Tetraspanin (Tsp42Eg) in Drosophila melanogaster

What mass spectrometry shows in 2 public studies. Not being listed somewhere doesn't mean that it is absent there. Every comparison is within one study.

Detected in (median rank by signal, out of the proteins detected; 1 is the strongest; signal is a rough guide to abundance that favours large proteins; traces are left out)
- prepupa; rank 4200 of 6900 (1 study)

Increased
- Lsp2 knockdown vs control — Drosophila melanogaster prepupae — 3.1× (n=6)

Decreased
- POLγ exonuclease-deficient mtDNA mutator vs tamas wild-type control — whole third instar Drosophila melanogaster larvae — 1.9× (n=4)